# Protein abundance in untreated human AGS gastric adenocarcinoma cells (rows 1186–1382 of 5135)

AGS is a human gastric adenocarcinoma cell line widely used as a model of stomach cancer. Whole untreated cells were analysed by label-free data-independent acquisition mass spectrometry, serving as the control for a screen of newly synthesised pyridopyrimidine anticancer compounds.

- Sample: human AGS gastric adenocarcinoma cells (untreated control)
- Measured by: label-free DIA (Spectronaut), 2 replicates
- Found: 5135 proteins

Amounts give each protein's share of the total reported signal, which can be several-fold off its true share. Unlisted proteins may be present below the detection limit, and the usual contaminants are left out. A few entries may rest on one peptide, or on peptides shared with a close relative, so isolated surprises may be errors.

CCAR2 (Cell cycle and apoptosis regulator protein 2) [Q8N163]: 0.012%; NIPSNAP2 (Protein NipSnap homolog 2) [O75323]: 0.012%; TWF1 (Twinfilin-1) [Q12792]: 0.012%; DNAJB6 (DnaJ homolog subfamily B member 6) [O75190]: 0.012%; RPA1 (Replication protein A 70 kDa DNA-binding subunit) [P27694]: 0.012%; CBFB (Core-binding factor subunit beta) [Q13951]: 0.012%; YARS1 (Tyrosine--tRNA ligase, cytoplasmic) [P54577]: 0.012%; HMOX2 (Heme oxygenase 2) [P30519]: 0.012%; LSM4 (U6 snRNA-associated Sm-like protein LSm4) [Q9Y4Z0]: 0.012%; PTCD3 (Small ribosomal subunit protein mS39) [Q96EY7]: 0.012%; COPE (Coatomer subunit epsilon) [O14579]: 0.012%; SCCPDH (Saccharopine dehydrogenase-like oxidoreductase) [Q8NBX0]: 0.012%; SUCLA2 (Succinate--CoA ligase [ADP-forming] subunit beta, mitochondrial) [Q9P2R7]: 0.012%; EDC4 (Enhancer of mRNA-decapping protein 4) [Q6P2E9]: 0.012%; CD2AP (CD2-associated protein) [Q9Y5K6]: 0.012%; BAIAP2 (BAR/IMD domain-containing adapter protein 2) [Q9UQB8]: 0.012%; TMED4 (Transmembrane emp24 domain-containing protein 4) [Q7Z7H5]: 0.012%; MLEC (Malectin) [Q14165]: 0.012%; NSF (Vesicle-fusing ATPase) [P46459]: 0.012%; LAMC1 (Laminin subunit gamma-1) [P11047]: 0.012%; NUP50 (Nuclear pore complex protein Nup50) [Q9UKX7]: 0.012%; ACTR1A (Alpha-centractin) [P61163]: 0.012%; GNPDA1 (Glucosamine-6-phosphate deaminase 1) [P46926]: 0.012%; TFAM (Transcription factor A, mitochondrial) [Q00059]: 0.012%; CST1 (Cystatin-SN) [P01037]: 0.012%.
BCLAF1 (Bcl-2-associated transcription factor 1) [Q9NYF8]: 0.012%; CCAR1 (Cell division cycle and apoptosis regulator protein 1) [Q8IX12]: 0.011%; PADI2 (Protein-arginine deiminase type-2) [Q9Y2J8]: 0.011%; CELF1 (CUGBP Elav-like family member 1) [Q92879]: 0.011%; PSMD6 (26S proteasome non-ATPase regulatory subunit 6) [Q15008]: 0.011%; ACADM (Medium-chain specific acyl-CoA dehydrogenase, mitochondrial) [P11310]: 0.011%; RBM4 (RNA-binding protein 4) [Q9BWF3]: 0.011%; ABRACL (Costars family protein ABRACL) [Q9P1F3]: 0.011%; ARFIP1 (Arfaptin-1) [P53367]: 0.011%; CDC42BPB (Serine/threonine-protein kinase MRCK beta) [Q9Y5S2]: 0.011%; CKAP4 (Cytoskeleton-associated protein 4) [Q07065]: 0.011%; OAT (Ornithine aminotransferase, mitochondrial) [P04181]: 0.011%; OCIAD2 (OCIA domain-containing protein 2) [Q56VL3]: 0.011%; ATP5ME (ATP synthase F(0) complex subunit e, mitochondrial) [P56385]: 0.011%; MTREX (Exosome RNA helicase MTR4) [P42285]: 0.011%; SMARCA5 (SWI/SNF-related matrix-associated actin-dependent regulator of chromatin subfamily A member 5) [O60264]: 0.011%; VAMP8 (Vesicle-associated membrane protein 8) [Q9BV40]: 0.011%; PPP6R1 (Serine/threonine-protein phosphatase 6 regulatory subunit 1) [Q9UPN7]: 0.011%; SDHA (Succinate dehydrogenase [ubiquinone] flavoprotein subunit, mitochondrial) [P31040]: 0.011%; SEC11A (Signal peptidase complex catalytic subunit SEC11A) [P67812]: 0.011%; IDH3G (Isocitrate dehydrogenase [NAD] subunit gamma, mitochondrial) [P51553]: 0.011%; ACIN1 (Apoptotic chromatin condensation inducer in the nucleus) [Q9UKV3]: 0.011%; TPR (Nucleoprotein TPR) [P12270]: 0.011%; MGST1 (Microsomal glutathione S-transferase 1) [P10620]: 0.011%; RAB5C (Ras-related protein Rab-5C) [P51148]: 0.011%.
TIMM13 (Mitochondrial import inner membrane translocase subunit Tim13) [Q9Y5L4]: 0.011%; HNRNPH2 (Heterogeneous nuclear ribonucleoprotein H2) [P55795]: 0.011%; CAT (Catalase) [P04040]: 0.011%; ACTR1B (Beta-centractin) [P42025]: 0.011%; SSRP1 (FACT complex subunit SSRP1) [Q08945]: 0.011%; CTBP2 (C-terminal-binding protein 2) [P56545]: 0.011%; HMGB3 (High mobility group protein B3) [O15347]: 0.011%; EMG1 (Ribosomal RNA small subunit methyltransferase NEP1) [Q92979]: 0.011%; PSMD9 (26S proteasome non-ATPase regulatory subunit 9) [O00233]: 0.011%; EPHB4 (Ephrin type-B receptor 4) [P54760]: 0.011%; RRP12 (RRP12-like protein) [Q5JTH9]: 0.011%; CHMP1A (Charged multivesicular body protein 1a) [Q9HD42]: 0.011%; CNPY2 (Protein canopy homolog 2) [Q9Y2B0]: 0.011%; CD55 (Complement decay-accelerating factor) [P08174]: 0.011%; SCFD1 (Sec1 family domain-containing protein 1) [Q8WVM8]: 0.011%; PTPN1 (Tyrosine-protein phosphatase non-receptor type 1) [P18031]: 0.011%; RBM3 (RNA-binding protein 3) [P98179]: 0.011%; UGGT1 (UDP-glucose:glycoprotein glucosyltransferase 1) [Q9NYU2]: 0.011%; GYG1 (Glycogenin-1) [P46976]: 0.011%; PCK2 (Phosphoenolpyruvate carboxykinase [GTP], mitochondrial) [Q16822]: 0.011%; CHD4 (Chromodomain-helicase-DNA-binding protein 4) [Q14839]: 0.011%; SH3GL1 (Endophilin-A2) [Q99961]: 0.011%; VPS4A (Vacuolar protein sorting-associated protein 4A) [Q9UN37]: 0.011%; GRPEL1 (GrpE protein homolog 1, mitochondrial) [Q9HAV7]: 0.011%; COPG2 (Coatomer subunit gamma-2) [Q9UBF2]: 0.011%.
STXBP2 (Syntaxin-binding protein 2) [Q15833]: 0.011%; YKT6 (Synaptobrevin homolog YKT6) [O15498]: 0.011%; SLC25A15 (Mitochondrial ornithine transporter 1) [Q9Y619]: 0.011%; NSFL1C (NSFL1 cofactor p47) [Q9UNZ2]: 0.011%; EEF1E1 (Eukaryotic translation elongation factor 1 epsilon-1) [O43324]: 0.011%; BOP1 (Ribosome biogenesis protein BOP1) [Q14137]: 0.011%; TXNDC12 (Thioredoxin domain-containing protein 12) [O95881]: 0.011%; GSPT2 (Eukaryotic peptide chain release factor GTP-binding subunit ERF3B) [Q8IYD1]: 0.011%; LETM1 (Mitochondrial proton/calcium exchanger protein) [O95202]: 0.011%; GCLM (Glutamate--cysteine ligase regulatory subunit) [P48507]: 0.011%; MRPL12 (Large ribosomal subunit protein bL12m) [P52815]: 0.011%; PLPBP (Pyridoxal phosphate homeostasis protein) [O94903]: 0.011%; BRIX1 (Ribosome biogenesis protein BRX1 homolog) [Q8TDN6]: 0.011%; NBR1 (Next to BRCA1 gene 1 protein) [Q14596]: 0.011%; LPP (Lipoma-preferred partner) [Q93052]: 0.011%; ARL5B (ADP-ribosylation factor-like protein 5B) [Q96KC2]: 0.011%; LSM8 (U6 snRNA-associated Sm-like protein LSm8) [O95777]: 0.011%; UFD1 (Ubiquitin recognition factor in ER-associated degradation protein 1) [Q92890]: 0.011%; CYC1 (Cytochrome c1, heme protein, mitochondrial) [P08574]: 0.011%; NIT2 (Omega-amidase NIT2) [Q9NQR4]: 0.011%; NIPSNAP1 (Protein NipSnap homolog 1) [Q9BPW8]: 0.011%; PTPN11 (Tyrosine-protein phosphatase non-receptor type 11) [Q06124]: 0.011%; TRMT10C (tRNA methyltransferase 10 homolog C) [Q7L0Y3]: 0.011%; LSM6 (U6 snRNA-associated Sm-like protein LSm6) [P62312]: 0.011%; GATM (Glycine amidinotransferase, mitochondrial) [P50440]: 0.011%.
ALDH9A1 (4-trimethylaminobutyraldehyde dehydrogenase) [P49189]: 0.011%; BTF3L4 (Transcription factor BTF3 homolog 4) [Q96K17]: 0.011%; TOP2A (DNA topoisomerase 2-alpha) [P11388]: 0.011%; PKP2 (Plakophilin-2) [Q99959]: 0.011%; RRM2 (Ribonucleoside-diphosphate reductase subunit M2) [P31350]: 0.011%; COLGALT1 (Procollagen galactosyltransferase 1) [Q8NBJ5]: 0.011%; ACAT2 (Acetyl-CoA acetyltransferase, cytosolic) [Q9BWD1]: 0.011%; MAPK8 (Mitogen-activated protein kinase 8) [P45983]: 0.011%; GTPBP4 (GTP-binding protein 4) [Q9BZE4]: 0.011%; ZMYM4 (Zinc finger MYM-type protein 4) [Q5VZL5]: 0.011%; DIAPH1 (Protein diaphanous homolog 1) [O60610]: 0.011%; PGM2 (Phosphopentomutase) [Q96G03]: 0.011%; EIF5B (Eukaryotic translation initiation factor 5B) [O60841]: 0.011%; AP3S1 (AP-3 complex subunit sigma-1) [Q92572]: 0.011%; CAPZA2 (F-actin-capping protein subunit alpha-2) [P47755]: 0.01%; SET (Protein SET) [Q01105]: 0.01%; CPVL (Probable serine carboxypeptidase CPVL) [Q9H3G5]: 0.01%; MPDU1 (Mannose-P-dolichol utilization defect 1 protein) [O75352]: 0.01%; RDH11 (Retinol dehydrogenase 11) [Q8TC12]: 0.01%; PRPF40A (Pre-mRNA-processing factor 40 homolog A) [O75400]: 0.01%; LGALS3BP (Galectin-3-binding protein) [Q08380]: 0.01%; CDIPT (CDP-diacylglycerol--inositol 3-phosphatidyltransferase) [O14735]: 0.01%; PKP3 (Plakophilin-3) [Q9Y446]: 0.01%; SQOR (Sulfide:quinone oxidoreductase, mitochondrial) [Q9Y6N5]: 0.01%; DUT (Deoxyuridine 5'-triphosphate nucleotidohydrolase, mitochondrial) [P33316]: 0.01%.
MAPK3 (Mitogen-activated protein kinase 3) [P27361]: 0.01%; SF3A3 (Splicing factor 3A subunit 3) [Q12874]: 0.01%; CST3 (Cystatin-C) [P01034]: 0.01%; MOB1B/MOB1A (MOB kinase activator 1B) [Q7L9L4]: 0.01%; TWF2 (Twinfilin-2) [Q6IBS0]: 0.01%; MTHFD2 (Bifunctional methylenetetrahydrofolate dehydrogenase/cyclohydrolase, mitochondrial) [P13995]: 0.01%; AP1M2 (AP-1 complex subunit mu-2) [Q9Y6Q5]: 0.01%; SON (Protein SON) [P18583]: 0.01%; GRB2 (Growth factor receptor-bound protein 2) [P62993]: 0.01%; AP1G2 (AP-1 complex subunit gamma-like 2) [O75843]: 0.01%; PPP5C (Serine/threonine-protein phosphatase 5) [P53041]: 0.01%; CNDP2 (Cytosolic non-specific dipeptidase) [Q96KP4]: 0.01%; CKAP5 (Cytoskeleton-associated protein 5) [Q14008]: 0.01%; NOP2 (28S rRNA (cytosine(4447)-C(5))-methyltransferase) [P46087]: 0.01%; USP10 (Ubiquitin carboxyl-terminal hydrolase 10) [Q14694]: 0.01%; CDC5L (Cell division cycle 5-like protein) [Q99459]: 0.01%; GSTK1 (Glutathione S-transferase kappa 1) [Q9Y2Q3]: 0.01%; HSPA4L (Heat shock 70 kDa protein 4L) [O95757]: 0.01%; RAB4A (Ras-related protein Rab-4A) [P20338]: 0.01%; UFC1 (Ubiquitin-fold modifier-conjugating enzyme 1) [Q9Y3C8]: 0.01%; FLII (Protein flightless-1 homolog) [Q13045]: 0.01%; CD63 (CD63 antigen) [P08962]: 0.01%; LSM2 (U6 snRNA-associated Sm-like protein LSm2) [Q9Y333]: 0.01%; KPNA6 (Importin subunit alpha-7) [O60684]: 0.01%; SRRM2 (Serine/arginine repetitive matrix protein 2) [Q9UQ35]: 0.01%.
SLC25A10 (Mitochondrial dicarboxylate carrier) [Q9UBX3]: 0.01%; CRYBG2 (Beta/gamma crystallin domain-containing protein 2) [Q8N1P7]: 0.01%; MARCKS (Myristoylated alanine-rich C-kinase substrate) [P29966]: 0.01%; NUCB1 (Nucleobindin-1) [Q02818]: 0.01%; CAD (Multifunctional protein CAD) [P27708]: 0.01%; PPP1R12A (Protein phosphatase 1 regulatory subunit 12A) [O14974]: 0.01%; ITPRID2 (Protein ITPRID2) [P28290]: 0.01%; PMPCB (Mitochondrial-processing peptidase subunit beta) [O75439]: 0.01%; UBQLN4 (Ubiquilin-4) [Q9NRR5]: 0.01%; LRCH1 (Leucine-rich repeat and calponin homology domain-containing protein 1) [Q9Y2L9]: 0.01%; LARP1 (La-related protein 1) [Q6PKG0]: 0.01%; MTA2 (Metastasis-associated protein MTA2) [O94776]: 0.01%; PGAM5 (Serine/threonine-protein phosphatase PGAM5, mitochondrial) [Q96HS1]: 0.01%; BPNT1 (3'(2'),5'-bisphosphate nucleotidase 1) [O95861]: 0.01%; C6orf132 (Uncharacterized protein C6orf132) [Q5T0Z8]: 0.01%; MYO6 (Unconventional myosin-VI) [Q9UM54]: 0.01%; TSPO (Translocator protein) [P30536]: 0.01%; KPNA2 (Importin subunit alpha-1) [P52292]: 0.01%; FARSB (Phenylalanine--tRNA ligase beta subunit) [Q9NSD9]: 0.01%; TAX1BP3 (Tax1-binding protein 3) [O14907]: 0.01%; EMC1 (ER membrane protein complex subunit 1) [Q8N766]: 0.01%; AKR1A1 (Aldo-keto reductase family 1 member A1) [P14550]: 0.01%; CDK6 (Cyclin-dependent kinase 6) [Q00534]: 0.0099%; MPRIP (Myosin phosphatase Rho-interacting protein) [Q6WCQ1]: 0.0099%; ABCF2 (ATP-binding cassette sub-family F member 2) [Q9UG63]: 0.0099%.
ATP5F1D (ATP synthase F(1) complex subunit delta, mitochondrial) [P30049]: 0.0099%; SDHB (Succinate dehydrogenase [ubiquinone] iron-sulfur subunit, mitochondrial) [P21912]: 0.0099%; CHI3L1 (Chitinase-3-like protein 1) [P36222]: 0.0098%; FAH (Fumarylacetoacetase) [P16930]: 0.0098%; ACTG1 (Actin, cytoplasmic 2) [P63261]: 0.0098%; TAF15 (TATA-binding protein-associated factor 2N) [Q92804]: 0.0098%; RANBP2 (E3 SUMO-protein ligase RanBP2) [P49792]: 0.0098%; MTHFD1L (Monofunctional C1-tetrahydrofolate synthase, mitochondrial) [Q6UB35]: 0.0098%; RAB1A (Ras-related protein Rab-1A) [P62820]: 0.0098%; LSR (Lipolysis-stimulated lipoprotein receptor) [Q86X29]: 0.0098%; ETFA (Electron transfer flavoprotein subunit alpha, mitochondrial) [P13804]: 0.0098%; RRM1 (Ribonucleoside-diphosphate reductase large subunit) [P23921]: 0.0098%; HCFC1 (Host cell factor 1) [P51610]: 0.0098%; RPE (Ribulose-phosphate 3-epimerase) [Q96AT9]: 0.0098%; OCIAD1 (OCIA domain-containing protein 1) [Q9NX40]: 0.0098%; UBE2K (Ubiquitin-conjugating enzyme E2 K) [P61086]: 0.0097%; CPPED1 (Serine/threonine-protein phosphatase CPPED1) [Q9BRF8]: 0.0097%; RAB25 (Ras-related protein Rab-25) [P57735]: 0.0097%; TIMM50 (Mitochondrial import inner membrane translocase subunit TIM50) [Q3ZCQ8]: 0.0097%; DLAT (Dihydrolipoyllysine-residue acetyltransferase component of pyruvate dehydrogenase complex, mitochondrial) [P10515]: 0.0097%; ARFGAP1 (ADP-ribosylation factor GTPase-activating protein 1) [Q8N6T3]: 0.0097%; LAMTOR2 (Ragulator complex protein LAMTOR2) [Q9Y2Q5]: 0.0097%.